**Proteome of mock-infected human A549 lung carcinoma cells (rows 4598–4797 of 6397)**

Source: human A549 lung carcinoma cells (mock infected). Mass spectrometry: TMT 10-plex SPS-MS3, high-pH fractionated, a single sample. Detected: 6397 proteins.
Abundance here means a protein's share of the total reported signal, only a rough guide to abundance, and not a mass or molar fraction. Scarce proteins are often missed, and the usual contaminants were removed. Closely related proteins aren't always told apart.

  ATF7IP [27 ppm]
  FLVCR1 [27 ppm]
  PHF23 [27 ppm]
  GPATCH1 [27 ppm]
  CLDN1 [27 ppm]
  LMTK2 [27 ppm]
  AP1S1 [27 ppm]
  HINT3 [27 ppm]
  RHBDF2 [27 ppm]
  CASKIN2 [27 ppm]
  PCMTD1 [27 ppm]
  BNIP1 [27 ppm]
  LRATD2 [27 ppm]
  IFRD1 [27 ppm]
  TAPBP [27 ppm]
  MCRS1 [27 ppm]
  S100A2 [27 ppm]
  MAPKAPK3 [27 ppm]
  BCAS3 [27 ppm]
  TAF1 [27 ppm]
  OSTM1 [26 ppm]
  SMOC1 [26 ppm]
  MST1R [26 ppm]
  GCA [26 ppm]
  CISD3 [26 ppm]
  TAMM41 [26 ppm]
  KMT2B [26 ppm]
  DTNB [26 ppm]
  CBX4 [26 ppm]
  TDG [26 ppm]
  ATP5F1E [26 ppm]
  ITGA1 [26 ppm]
  KATNB1 [26 ppm]
  RGS20 [26 ppm]
  ZBTB7A [26 ppm]
  UBXN6 [26 ppm]
  NFAT5 [26 ppm]
  RING1 [26 ppm]
  YIPF4 [26 ppm]
  CXXC1 [26 ppm]
  DGKH [26 ppm]
  ANKRD2 [26 ppm]
  NOL3 [26 ppm]
  TEPSIN [26 ppm]
  ZGPAT [26 ppm]
  GTF2A2 [26 ppm]
  ZFYVE9 [26 ppm]
  ZNF444 [26 ppm]
  THUMPD2 [26 ppm]
  MAN1A2 [26 ppm]
  ZNF277 [26 ppm]
  MPC2 [26 ppm]
  MACROD1 [26 ppm]
  CUEDC2 [26 ppm]
  WDR45 [26 ppm]
  COMMD5 [26 ppm]
  SKA1 [26 ppm]
  PRAME [26 ppm]
  PDCL [26 ppm]
  THAP12 [26 ppm]
  NTHL1 [26 ppm]
  MAOA [26 ppm]
  TRIM9 [26 ppm]
  ZCRB1 [26 ppm]
  VAMP8 [26 ppm]
  PRUNE1 [26 ppm]
  C6orf89 [26 ppm]
  COL18A1 [26 ppm]
  WDR83 [26 ppm]
  HIF1AN [26 ppm]
  MTERF4 [26 ppm]
  NUDT16 [26 ppm]
  RPS19BP1 [26 ppm]
  USF2 [26 ppm]
  PDE4B [26 ppm]
  PRKACB [26 ppm]
  CHML [26 ppm]
  RELL1 [26 ppm]
  ASAP2 [26 ppm]
  NPEPL1 [26 ppm]
  ABRACL [25 ppm]
  CTU1 [25 ppm]
  NDRG2 [25 ppm]
  RNASEH2A [25 ppm]
  LRCH4 [25 ppm]
  SNX18 [25 ppm]
  TMLHE [25 ppm]
  GPR108 [25 ppm]
  GNB4 [25 ppm]
  JADE1 [25 ppm]
  RFX5 [25 ppm]
  STK32C [25 ppm]
  FAS [25 ppm]
  SNX15 [25 ppm]
  NSMCE4A [25 ppm]
  ARL14EP [25 ppm]
  AMFR [25 ppm]
  ENPP1 [25 ppm]
  PHF20L1 [25 ppm]
  KLC4 [25 ppm]
  ERO1B [25 ppm]
  CRELD1 [25 ppm]
  HSD17B7 [25 ppm]
  CMC2 [25 ppm]
  DERL2 [25 ppm]
  LMBRD2 [25 ppm]
  RAB8B [25 ppm]
  MIER1 [25 ppm]
  BRD7 [25 ppm]
  NHEJ1 [25 ppm]
  GNG10 [25 ppm]
  BAG1 [25 ppm]
  CWC25 [25 ppm]
  CENPU [25 ppm]
  MOCS2 [25 ppm]
  TRAPPC1 [25 ppm]
  PRPF18 [25 ppm]
  FRMD8 [25 ppm]
  TSEN15 [25 ppm]
  LRCH1 [25 ppm]
  MGAT2 [25 ppm]
  CYBC1 [25 ppm]
  FITM2 [25 ppm]
  USP1 [25 ppm]
  INTS8 [25 ppm]
  THTPA [25 ppm]
  TLCD1 [25 ppm]
  ROBO1 [25 ppm]
  TIMM17A [25 ppm]
  LAMTOR1 [25 ppm]
  VSIR [25 ppm]
  CPEB4 [25 ppm]
  KIFAP3 [25 ppm]
  AFAP1L2 [25 ppm]
  ANKRD16 [25 ppm]
  POLD4 [25 ppm]
  UPK1B [25 ppm]
  TECPR2 [25 ppm]
  TCIRG1 [25 ppm]
  SDF2 [25 ppm]
  SDHAF4 [24 ppm]
  STAMBPL1 [24 ppm]
  MTHFSD [24 ppm]
  FBH1 [24 ppm]
  BOLA3 [24 ppm]
  CAMKK2 [24 ppm]
  TMEM50A [24 ppm]
  RUSC2 [24 ppm]
  D2HGDH [24 ppm]
  ATG2A [24 ppm]
  ANKS3 [24 ppm]
  NAA15 [24 ppm]
  STARD7 [24 ppm]
  ANKS4B [24 ppm]
  FGFR4 [24 ppm]
  HOMER1 [24 ppm]
  LOXL2 [24 ppm]
  PIP4K2A [24 ppm]
  CNST [24 ppm]
  GHDC [24 ppm]
  MAP3K21 [24 ppm]
  PAIP2 [24 ppm]
  FSAF1 [24 ppm]
  RIC1 [24 ppm]
  GGA2 [24 ppm]
  KATNAL1 [24 ppm]
  SLC2A3 [24 ppm]
  ATPAF2 [24 ppm]
  CCNDBP1 [24 ppm]
  NEU1 [24 ppm]
  SNX14 [24 ppm]
  MGAT1 [24 ppm]
  IFT56 [24 ppm]
  TSC22D1 [24 ppm]
  DHRS7B [24 ppm]
  SLC35D1 [24 ppm]
  YAE1 [24 ppm]
  CDC20 [24 ppm]
  PPOX [24 ppm]
  BOLA1 [24 ppm]
  TANGO6 [24 ppm]
  STX3 [24 ppm]
  GATD1 [24 ppm]
  POGK [24 ppm]
  DENND1A [23 ppm]
  PIGG [23 ppm]
  PATZ1 [23 ppm]
  KIAA2013 [23 ppm]
  SCARA5 [23 ppm]
  CAAP1 [23 ppm]
  HFE [23 ppm]
  DCTD [23 ppm]
  RPS4Y1 [23 ppm]
  NUBPL [23 ppm]
  MRPL43 [23 ppm]
  NRF1 [23 ppm]
  FBXO30 [23 ppm]
  UTP23 [23 ppm]
  ZNF512 [23 ppm]
  NR1H2 [23 ppm]